lipL, Octanoyl-[GcvH]:protein N-octanoyltransferase, Bacillus subtilis [P39648]

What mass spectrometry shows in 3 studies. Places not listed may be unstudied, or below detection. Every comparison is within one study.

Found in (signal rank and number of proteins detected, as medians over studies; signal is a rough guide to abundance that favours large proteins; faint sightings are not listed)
• cultured cells  rank 740 of 1700 (2 studies, 530 to 950)
• pellicle biofilm  rank 1600 of 2500 (1 study)

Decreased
• pellicle biofilm of Bacillus subtilis NCIB 3610 | 20 h vs 8 h of biofilm growth | 1.9x (n=3)
• pellicle biofilm of Bacillus subtilis NCIB 3610 | 32 h vs 8 h of biofilm growth | 2.2x (n=3)